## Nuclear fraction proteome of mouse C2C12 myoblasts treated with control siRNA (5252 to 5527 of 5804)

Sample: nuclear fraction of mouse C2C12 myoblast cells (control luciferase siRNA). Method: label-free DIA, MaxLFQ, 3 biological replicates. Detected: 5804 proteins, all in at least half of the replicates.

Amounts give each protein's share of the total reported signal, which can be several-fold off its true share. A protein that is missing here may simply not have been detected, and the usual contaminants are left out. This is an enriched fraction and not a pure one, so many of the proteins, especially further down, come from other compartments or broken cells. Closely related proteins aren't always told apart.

5252. Ikbip Inhibitor of nuclear factor kappa-B kinase-interacting protein | 7.3 ppm
5253. Arfgap1 ADP-ribosylation factor GTPase-activating protein 1 | 7.3 ppm
5254. Kif13a Kinesin-like protein KIF13A | 7.3 ppm
5255. Pdcl Phosducin-like protein | 7.3 ppm, seen in 2 of 3
5256. Zdhhc20 Palmitoyltransferase ZDHHC20 | 7.3 ppm, seen in 2 of 3
5257. Eif2ak3 Eukaryotic translation initiation factor 2-alpha kinase 3 | 7.3 ppm
5258. Trappc12 Trafficking protein particle complex subunit 12 | 7.3 ppm
5259. Crbn Protein cereblon | 7.3 ppm, seen in 2 of 3
5260. Ppme1 Protein phosphatase methylesterase 1 | 7.3 ppm, seen in 2 of 3
5261. Osbpl7 Oxysterol-binding protein | 7.3 ppm
5262. Gpn1 GPN-loop GTPase 1 | 7.2 ppm, seen in 2 of 3
5263. Tfam Transcription factor A, mitochondrial | 7.2 ppm, seen in 2 of 3
5264. Msto1 Protein misato homolog 1 | 7.2 ppm
5265. Hdac4 Histone deacetylase 4 | 7.2 ppm, seen in 2 of 3
5266. Atp7a Copper-transporting ATPase 1 | 7.2 ppm, seen in 2 of 3
5267. Yif1a Protein YIF1A | 7.2 ppm
5268. Uevld Ubiquitin-conjugating enzyme E2 variant 3 | 7.2 ppm
5269. Asb6 Ankyrin repeat and SOCS box protein 6 | 7.2 ppm
5270. Serpinb8 Serpin B8 | 7.2 ppm, seen in 2 of 3
5271. Impact Protein IMPACT | 7.2 ppm
5272. Smurf2 E3 ubiquitin-protein ligase SMURF2 | 7.2 ppm
5273. Pacs1 Phosphofurin acidic cluster sorting protein 1 | 7.2 ppm
5274. Tbpl1 TATA box-binding protein-like 1 | 7.1 ppm, seen in 2 of 3
5275. Mcmbp Mini-chromosome maintenance complex-binding protein | 7.1 ppm
5276. Gsdme Gasdermin-E | 7.1 ppm, seen in 2 of 3
5277. Mastl Serine/threonine-protein kinase greatwall | 7.1 ppm
5278. Zfp820 Zinc finger protein 820 | 7.1 ppm
5279. Xiap E3 ubiquitin-protein ligase XIAP | 7.1 ppm, seen in 2 of 3
5280. Pi4kb Phosphatidylinositol 4-kinase beta | 7.1 ppm
5281. Nkiras2 NF-kappa-B inhibitor-interacting Ras-like protein 2 | 7.1 ppm
5282. Stx2 Syntaxin-2 | 7.1 ppm
5283. Rock1 Rho-associated protein kinase 1 | 7.1 ppm, seen in 2 of 3
5284. Ell2 RNA polymerase II elongation factor ELL2 | 7.1 ppm
5285. Taok3 Serine/threonine-protein kinase TAO3 | 7.1 ppm
5286. Cryzl1 Quinone oxidoreductase-like protein 1 | 7 ppm
5287. Eya3 Protein phosphatase EYA3 | 7 ppm
5288. Akap11 A kinase (PRKA) anchor protein 11 | 7 ppm
5289. Vma12 Vacuolar ATPase assembly protein VMA12 | 7 ppm, seen in 2 of 3
5290. Creb3l1 Cyclic AMP-responsive element-binding protein 3-like protein 1 | 7 ppm
5291. Ptcd2 Pentatricopeptide repeat-containing protein 2, mitochondrial | 7 ppm, seen in 2 of 3
5292. Elovl1 Very long chain fatty acid elongase 1 | 7 ppm
5293. Pcmtd2 Protein-L-isoaspartate O-methyltransferase domain-containing protein 2 | 7 ppm
5294. Mycbp2 E3 ubiquitin-protein ligase MYCBP2 | 7 ppm
5295. Gprc5b G-protein coupled receptor family C group 5 member B | 7 ppm, seen in 2 of 3
5296. Zfp729a Zinc finger protein 729a | 6.9 ppm, seen in 2 of 3
5297. Mrps24 Small ribosomal subunit protein uS3m | 6.9 ppm, seen in 2 of 3
5298. Mrrf Ribosome-recycling factor, mitochondrial | 6.9 ppm
5299. Ssu72 RNA polymerase II subunit A C-terminal domain phosphatase SSU72 | 6.9 ppm
5300. Gng12 Guanine nucleotide-binding protein G(I)/G(S)/G(O) subunit gamma-12 | 6.9 ppm
5301. Tbc1d1 TBC1 domain family member 1 | 6.9 ppm, seen in 2 of 3
5302. Lrrcc1 Leucine-rich repeat and coiled-coil domain-containing protein 1 | 6.9 ppm
5303. Rpgrip1l Protein fantom | 6.9 ppm
5304. Cdc123 Translation initiation factor eIF2 assembly protein | 6.9 ppm
5305. Ctif CBP80/20-dependent translation initiation factor | 6.9 ppm, seen in 2 of 3
5306. Eri3 ERI1 exoribonuclease 3 | 6.9 ppm
5307. Decr2 Peroxisomal 2,4-dienoyl-CoA reductase [(3E)-enoyl-CoA-producing] | 6.9 ppm, seen in 2 of 3
5308. Synj2 Synaptojanin-2 | 6.9 ppm, seen in 2 of 3
5309. Tapt1 Transmembrane anterior posterior transformation protein 1 | 6.9 ppm, seen in 2 of 3
5310. Bmp1 Bone morphogenetic protein 1 | 6.9 ppm, seen in 2 of 3
5311. Stat5a Signal transducer and activator of transcription 5A | 6.9 ppm
5312. Dis3l DIS3-like exonuclease 1 | 6.9 ppm
5313. Uprt Uracil phosphoribosyltransferase homolog | 6.8 ppm, seen in 2 of 3
5314. Mtmr6 Phosphatidylinositol-3,5-bisphosphate 3-phosphatase MTMR6 | 6.8 ppm, seen in 2 of 3
5315. Ada Adenosine deaminase | 6.8 ppm
5316. Mpst 3-mercaptopyruvate sulfurtransferase | 6.8 ppm
5317. Enah Protein enabled homolog | 6.8 ppm, seen in 2 of 3
5318. Zzef1 Zinc finger ZZ-type and EF-hand domain-containing protein 1 | 6.8 ppm, seen in 2 of 3
5319. Ptk2b Protein-tyrosine kinase 2-beta | 6.8 ppm, seen in 2 of 3
5320. Commd7 COMM domain-containing protein 7 | 6.8 ppm, seen in 2 of 3
5321. Gbe1 1,4-alpha-glucan-branching enzyme | 6.8 ppm, seen in 2 of 3
5322. Wdfy1 WD repeat and FYVE domain-containing protein 1 | 6.8 ppm
5323. Brat1 Integrator complex assembly factor BRAT1 | 6.8 ppm
5324. Prpf18 Pre-mRNA-splicing factor 18 | 6.8 ppm, seen in 2 of 3
5325. Acad8 Isobutyryl-CoA dehydrogenase, mitochondrial | 6.8 ppm
5326. Zfp866 Zinc finger protein 866 | 6.8 ppm, seen in 2 of 3
5327. Gprin3 G protein-regulated inducer of neurite outgrowth 3 | 6.7 ppm
5328. Trappc1 Trafficking protein particle complex subunit 1 | 6.7 ppm
5329. Dglucy D-glutamate cyclase, mitochondrial | 6.7 ppm
5330. Retreg3 Reticulophagy regulator 3 | 6.7 ppm
5331. Znhit2 Zinc finger HIT domain-containing protein 2 | 6.7 ppm, seen in 2 of 3
5332. Scamp2 Secretory carrier-associated membrane protein 2 | 6.7 ppm
5333. Ccnl1 Cyclin-L1 | 6.7 ppm
5334. Bmpr2 Bone morphogenetic protein receptor type-2 | 6.7 ppm, seen in 2 of 3
5335. Atg12 Ubiquitin-like protein ATG12 | 6.7 ppm
5336. Papolg Poly(A) polymerase gamma | 6.7 ppm
5337. Mark4 MAP/microtubule affinity-regulating kinase 4 | 6.7 ppm
5338. Ptpn9 Tyrosine-protein phosphatase non-receptor type 9 | 6.7 ppm, seen in 2 of 3
5339. Cotl1 Coactosin-like protein | 6.7 ppm, seen in 2 of 3
5340. Nfkbil1 NF-kappa-B inhibitor-like protein 1 | 6.7 ppm, seen in 2 of 3
5341. Rpap1 RNA polymerase II-associated protein 1 | 6.7 ppm
5342. Appbp2 Amyloid protein-binding protein 2 | 6.7 ppm, seen in 2 of 3
5343. Mlh1 DNA mismatch repair protein Mlh1 | 6.6 ppm, seen in 2 of 3
5344. Stx16 Syntaxin-16 | 6.6 ppm, seen in 2 of 3
5345. Ttf2 Transcription termination factor 2 | 6.6 ppm
5346. Irf3 Interferon regulatory factor 3 | 6.6 ppm
5347. Pus7l Pseudouridylate synthase PUS7L | 6.6 ppm, seen in 2 of 3
5348. Nrp2 Neuropilin-2 | 6.6 ppm, seen in 2 of 3
5349. Nhlrc2 NHL repeat-containing protein 2 | 6.6 ppm
5350. Scfd2 Sec1 family domain-containing protein 2 | 6.6 ppm
5351. Gsta2/Gsta1 Glutathione S-transferase A2 | 6.6 ppm, seen in 2 of 3
5352. Cnpy3 Protein canopy homolog 3 | 6.6 ppm, seen in 2 of 3
5353. Tbce Tubulin-specific chaperone E | 6.6 ppm, seen in 2 of 3
5354. Jam2 Junctional adhesion molecule B | 6.6 ppm
5355. Smg5 Nonsense-mediated mRNA decay factor SMG5 | 6.6 ppm
5356. Tmem168 Transmembrane protein 168 | 6.6 ppm
5357. Sox9 Transcription factor SOX-9 | 6.6 ppm
5358. Becn1 Beclin-1 | 6.6 ppm
5359. Asl Argininosuccinate lyase | 6.5 ppm, seen in 2 of 3
5360. L1cam Neural cell adhesion molecule L1 | 6.5 ppm
5361. Uck2 Uridine-cytidine kinase 2 | 6.5 ppm
5362. Zer1 Protein zer-1 homolog | 6.5 ppm
5363. Ankmy2 Ankyrin repeat and MYND domain-containing protein 2 | 6.5 ppm
5364. Agfg2 Arf-GAP domain and FG repeat-containing protein 2 | 6.5 ppm
5365. Rasa2 Ras GTPase-activating protein 2 | 6.5 ppm
5366. Pus7 Pseudouridylate synthase 7 homolog | 6.5 ppm, seen in 2 of 3
5367. Pimreg Protein PIMREG | 6.5 ppm, seen in 2 of 3
5368. Mia2 Melanoma inhibitory activity protein 2 | 6.5 ppm
5369. Adss1 Adenylosuccinate synthetase isozyme 1 | 6.5 ppm
5370. Fbxo3 F-box only protein 3 | 6.5 ppm, seen in 2 of 3
5371. Kat6b Histone acetyltransferase KAT6B | 6.4 ppm
5372. Gale UDP-glucose 4-epimerase | 6.4 ppm
5373. Slc9a6 Sodium/hydrogen exchanger 6 | 6.4 ppm
5374. Syvn1 E3 ubiquitin-protein ligase synoviolin | 6.4 ppm, seen in 2 of 3
5375. Gfm2 Ribosome-releasing factor 2, mitochondrial | 6.4 ppm, seen in 2 of 3
5376. Shc1 SHC-transforming protein 1 | 6.4 ppm
5377. Fgd3 FYVE, RhoGEF and PH domain-containing protein 3 | 6.4 ppm
5378. Amotl2 Angiomotin-like protein 2 | 6.4 ppm
5379. Mlst8 Target of rapamycin complex subunit LST8 | 6.4 ppm
5380. Wwc2 Protein WWC2 | 6.4 ppm, seen in 2 of 3
5381. Tnfaip2 Tumor necrosis factor alpha-induced protein 2 | 6.4 ppm, seen in 2 of 3
5382. Gprasp3 G protein-coupled receptor associated sorting protein 3 | 6.3 ppm, seen in 2 of 3
5383. Ttc8 Tetratricopeptide repeat protein 8 | 6.3 ppm
5384. Sirt7 NAD-dependent protein deacetylase sirtuin-7 | 6.3 ppm, seen in 2 of 3
5385. Skt Sickle tail protein | 6.3 ppm
5386. Commd9 COMM domain-containing protein 9 | 6.3 ppm, seen in 2 of 3
5387. Trmt10a tRNA methyltransferase 10 homolog A | 6.3 ppm
5388. Ogg1 N-glycosylase/DNA lyase | 6.3 ppm, seen in 2 of 3
5389. Usp38 Ubiquitin carboxyl-terminal hydrolase 38 | 6.3 ppm
5390. Stx11 Syntaxin-11 | 6.3 ppm, seen in 2 of 3
5391. Abcd4 Lysosomal cobalamin transporter ABCD4 | 6.3 ppm
5392. Ccnd1 G1/S-specific cyclin-D1 | 6.3 ppm
5393. Rnf169 E3 ubiquitin-protein ligase RNF169 | 6.3 ppm
5394. Inpp5b Type II inositol 1,4,5-trisphosphate 5-phosphatase | 6.3 ppm, seen in 2 of 3
5395. Arsb Arylsulfatase B | 6.3 ppm, seen in 2 of 3
5396. Lrp5 Low-density lipoprotein receptor-related protein 5 | 6.2 ppm
5397. Elp5 Elongator complex protein 5 | 6.2 ppm, seen in 2 of 3
5398. Nbas Neuroblastoma-amplified sequence | 6.2 ppm
5399. Ccdc141 Coiled-coil domain-containing protein 141 | 6.2 ppm
5400. Pecr Peroxisomal trans-2-enoyl-CoA reductase | 6.2 ppm, seen in 2 of 3
5401. Shmt1 Serine hydroxymethyltransferase, cytosolic | 6.2 ppm
5402. Gm32687 Zinc finger protein 433 | 6.2 ppm
5403. Trappc3 Trafficking protein particle complex subunit 3 | 6.2 ppm, seen in 2 of 3
5404. Stk4 Serine/threonine-protein kinase 4 | 6.2 ppm, seen in 2 of 3
5405. Creg1 Protein CREG1 | 6.2 ppm, seen in 2 of 3
5406. Pip5k1a Phosphatidylinositol 4-phosphate 5-kinase type-1 alpha | 6.2 ppm, seen in 2 of 3
5407. Fam114a1 Protein Noxp20 | 6.2 ppm
5408. Glrx2 Glutaredoxin-2, mitochondrial | 6.1 ppm
5409. Zfp970 OTTMUSG00000016588 protein | 6.1 ppm
5410. Psmg3 Proteasome assembly chaperone 3 | 6.1 ppm
5411. Ogdhl oxoglutarate dehydrogenase (succinyl-transferring) | 6.1 ppm
5412. Grk2 Beta-adrenergic receptor kinase 1 | 6.1 ppm, seen in 2 of 3
5413. Atp6v1g1 V-type proton ATPase subunit G 1 | 6.1 ppm, seen in 2 of 3
5414. Meis2 Homeobox protein Meis2 | 6.1 ppm, seen in 2 of 3
5415. Cnksr3 Connector enhancer of kinase suppressor of ras 3 | 6.1 ppm, seen in 2 of 3
5416. Znf276 Zinc finger protein 276 | 6.1 ppm
5417. Ccdc80 Coiled-coil domain-containing protein 80 | 6.1 ppm, seen in 2 of 3
5418. Mfn2 Mitofusin-2 | 6.1 ppm, seen in 2 of 3
5419. Ska1 SKA complex subunit 1 | 6.1 ppm, seen in 2 of 3
5420. Ank2 Ankyrin-2 | 6.1 ppm
5421. Stxbp5 Syntaxin-binding protein 5 | 6.1 ppm, seen in 2 of 3
5422. Cog3 Conserved oligomeric Golgi complex subunit 3 | 6.1 ppm, seen in 2 of 3
5423. Cnot6l CCR4-NOT transcription complex subunit 6-like | 6 ppm, seen in 2 of 3
5424. Lrrk2 Leucine-rich repeat serine/threonine-protein kinase 2 | 6 ppm, seen in 2 of 3
5425. Xpo6 Exportin-6 | 6 ppm, seen in 2 of 3
5426. Ralgapb Ral GTPase-activating protein subunit beta | 6 ppm
5427. Fbxo30 F-box only protein 30 | 6 ppm, seen in 2 of 3
5428. Mcm10 Protein MCM10 homolog | 6 ppm
5429. Ogfod1 Prolyl 3-hydroxylase OGFOD1 | 6 ppm, seen in 2 of 3
5430. Tgm2 Protein-glutamine gamma-glutamyltransferase 2 | 6 ppm
5431. Eeig2 EEIG family member 2 | 6 ppm
5432. Espl1 Separin | 6 ppm
5433. Arfgef1 Brefeldin A-inhibited guanine nucleotide-exchange protein 1 | 6 ppm, seen in 2 of 3
5434. Atrn Attractin | 6 ppm
5435. Cep97 Centrosomal protein of 97 kDa | 5.9 ppm, seen in 2 of 3
5436. Ago3 Protein argonaute-3 | 5.9 ppm, seen in 2 of 3
5437. Bbs2 BBSome complex member BBS2 | 5.9 ppm
5438. Ccdc77 Coiled-coil domain-containing protein 77 | 5.9 ppm
5439. Notch3 Neurogenic locus notch homolog protein 3 | 5.9 ppm
5440. Akt1 RAC-alpha serine/threonine-protein kinase | 5.9 ppm
5441. Sppl2b Signal peptide peptidase-like 2B | 5.8 ppm
5442. Unc119 Protein unc-119 homolog A | 5.8 ppm, seen in 2 of 3
5443. Tacc3 Transforming acidic coiled-coil-containing protein 3 | 5.8 ppm
5444. Glmn Glomulin | 5.8 ppm
5445. Msra Mitochondrial peptide methionine sulfoxide reductase | 5.8 ppm, seen in 2 of 3
5446. Wdr47 WD repeat-containing protein 47 | 5.8 ppm
5447. Dpp7 Dipeptidyl peptidase 2 | 5.8 ppm
5448. Mettl1 tRNA (guanine-N(7)-)-methyltransferase | 5.8 ppm
5449. Wdr53 WD repeat-containing protein 53 | 5.8 ppm, seen in 2 of 3
5450. Gtpbp10 GTP-binding protein 10 | 5.8 ppm
5451. Ipo13 Importin-13 | 5.8 ppm
5452. Atg9a Autophagy-related protein 9A | 5.8 ppm
5453. Pon3 Serum paraoxonase/lactonase 3 | 5.8 ppm, seen in 2 of 3
5454. Vps52 Vacuolar protein sorting-associated protein 52 homolog | 5.8 ppm, seen in 2 of 3
5455. Taok2 Serine/threonine-protein kinase TAO2 | 5.8 ppm
5456. Tnrc6c Trinucleotide repeat-containing gene 6C protein | 5.7 ppm, seen in 2 of 3
5457. Tcf4 Transcription factor 4 | 5.7 ppm
5458. Bcar3 Breast cancer anti-estrogen resistance protein 3 homolog | 5.7 ppm
5459. Katnb1 Katanin p80 WD40 repeat-containing subunit B1 | 5.7 ppm, seen in 2 of 3
5460. Tinagl1 Tubulointerstitial nephritis antigen-like | 5.7 ppm, seen in 2 of 3
5461. Phactr4 Phosphatase and actin regulator 4 | 5.7 ppm
5462. Neo1 Neogenin | 5.7 ppm
5463. Uba5 Ubiquitin-like modifier-activating enzyme 5 | 5.7 ppm, seen in 2 of 3
5464. Tgoln1 Trans-Golgi network integral membrane protein 1 | 5.7 ppm, seen in 2 of 3
5465. Snx24 Sorting nexin-24 | 5.7 ppm, seen in 2 of 3
5466. Hikeshi Protein Hikeshi | 5.7 ppm, seen in 2 of 3
5467. Tfb2m Dimethyladenosine transferase 2, mitochondrial | 5.7 ppm, seen in 2 of 3
5468. Mapre3 Microtubule-associated protein RP/EB family member 3 | 5.7 ppm
5469. Cog4 Conserved oligomeric Golgi complex subunit 4 | 5.7 ppm
5470. Rnf128 E3 ubiquitin-protein ligase RNF128 | 5.7 ppm, seen in 2 of 3
5471. Plekhm1 Pleckstrin homology domain-containing family M member 1 | 5.7 ppm
5472. Tprkb EKC/KEOPS complex subunit Tprkb | 5.7 ppm, seen in 2 of 3
5473. Vps50 Syndetin | 5.7 ppm
5474. Pacs2 Phosphofurin acidic cluster sorting protein 2 | 5.6 ppm
5475. Fn3krp Ketosamine-3-kinase | 5.6 ppm
5476. Acap3 Arf-GAP with coiled-coil, ANK repeat and PH domain-containing protein | 5.6 ppm, seen in 2 of 3
5477. Apc Adenomatous polyposis coli protein | 5.6 ppm, seen in 2 of 3
5478. Rc3h2 Roquin-2 | 5.6 ppm
5479. Gorab RAB6-interacting golgin | 5.6 ppm
5480. Rassf8 Ras association domain-containing protein 8 | 5.6 ppm
5481. Pam Peptidyl-glycine alpha-amidating monooxygenase | 5.6 ppm, seen in 2 of 3
5482. Dync2i2 Cytoplasmic dynein 2 intermediate chain 2 | 5.6 ppm, seen in 2 of 3
5483. Kif1a Kinesin-like protein KIF1A | 5.6 ppm, seen in 2 of 3
5484. Cog6 Conserved oligomeric Golgi complex subunit 6 | 5.6 ppm, seen in 2 of 3
5485. Rufy2 RUN and FYVE domain-containing protein 2 | 5.6 ppm, seen in 2 of 3
5486. Tst Thiosulfate sulfurtransferase | 5.6 ppm, seen in 2 of 3
5487. Sh3bp1 SH3 domain-binding protein 1 | 5.5 ppm
5488. Kctd1 BTB/POZ domain-containing protein KCTD1 | 5.5 ppm
5489. Setd7 Histone-lysine N-methyltransferase SETD7 | 5.5 ppm, seen in 2 of 3
5490. Prune1 Exopolyphosphatase PRUNE1 | 5.5 ppm, seen in 2 of 3
5491. Lipa Lysosomal acid lipase/cholesteryl ester hydrolase | 5.5 ppm, seen in 2 of 3
5492. Mgrn1 E3 ubiquitin-protein ligase MGRN1 | 5.5 ppm
5493. Stk38 Serine/threonine-protein kinase 38 | 5.5 ppm, seen in 2 of 3
5494. Mroh1 Maestro heat-like repeat-containing protein family member 1 | 5.5 ppm
5495. Mvk Mevalonate kinase | 5.5 ppm
5496. Ankrd52 Serine/threonine-protein phosphatase 6 regulatory ankyrin repeat subunit C | 5.5 ppm, seen in 2 of 3
5497. Usp40 Ubiquitin carboxyl-terminal hydrolase 40 | 5.5 ppm
5498. Zfat Zinc finger protein ZFAT | 5.5 ppm, seen in 2 of 3
5499. Lamb3 Laminin subunit beta-3 | 5.5 ppm, seen in 2 of 3
5500. Ndufaf2 NADH dehydrogenase [ubiquinone] 1 alpha subcomplex assembly factor 2 | 5.4 ppm, seen in 2 of 3
5501. Hspbap1 HSPB1-associated protein 1 | 5.4 ppm, seen in 2 of 3
5502. Mtmr3 Phosphatidylinositol-3,5-bisphosphate 3-phosphatase MTMR3 | 5.4 ppm, seen in 2 of 3
5503. Q9CWU4 UPF0690 protein C1orf52 homolog | 5.4 ppm
5504. Dguok Deoxyguanosine kinase, mitochondrial | 5.4 ppm, seen in 2 of 3
5505. Chuk Inhibitor of nuclear factor kappa-B kinase subunit alpha | 5.4 ppm
5506. Recql4 ATP-dependent DNA helicase Q4 | 5.4 ppm
5507. Serpinb9 Leukocyte elastase inhibitor | 5.4 ppm, seen in 2 of 3
5508. Atxn7l2 Ataxin 7-like 2 | 5.4 ppm, seen in 2 of 3
5509. Acbd4 Acyl-Coenzyme A-binding domain-containing 4 | 5.4 ppm, seen in 2 of 3
5510. Smyd5 Protein-lysine N-trimethyltransferase SMYD5 | 5.4 ppm
5511. Mindy1 Ubiquitin carboxyl-terminal hydrolase MINDY-1 | 5.4 ppm
5512. Jpt2 Jupiter microtubule associated homolog 2 | 5.3 ppm, seen in 2 of 3
5513. Slc30a1 Proton-coupled zinc antiporter SLC30A1 | 5.3 ppm, seen in 2 of 3
5514. Ankrd28 Serine/threonine-protein phosphatase 6 regulatory ankyrin repeat subunit A | 5.3 ppm, seen in 2 of 3
5515. Ube3b Ubiquitin-protein ligase E3B | 5.3 ppm, seen in 2 of 3
5516. Adgrl2 Adhesion G protein-coupled receptor L2 | 5.3 ppm, seen in 2 of 3
5517. Nfe2l2 Nuclear factor erythroid 2-related factor 2 | 5.3 ppm, seen in 2 of 3
5518. Hars2 Histidine--tRNA ligase, mitochondrial | 5.3 ppm, seen in 2 of 3
5519. Maged2 MAGE family member D2 | 5.3 ppm, seen in 2 of 3
5520. Gne Bifunctional UDP-N-acetylglucosamine 2-epimerase/N-acetylmannosamine kinase | 5.2 ppm, seen in 2 of 3
5521. Pcdh7 Protocadherin 7 | 5.2 ppm
5522. Insr Insulin receptor | 5.2 ppm, seen in 2 of 3
5523. Naxe NAD(P)H-hydrate epimerase | 5.2 ppm
5524. Hexim2 Protein HEXIM2 | 5.2 ppm, seen in 2 of 3
5525. Man2b2 Epididymis-specific alpha-mannosidase | 5.2 ppm, seen in 2 of 3
5526. Cog2 Conserved oligomeric Golgi complex subunit 2 | 5.2 ppm, seen in 2 of 3
5527. Wrn Bifunctional 3'-5' exonuclease/ATP-dependent helicase WRN | 5.2 ppm, seen in 2 of 3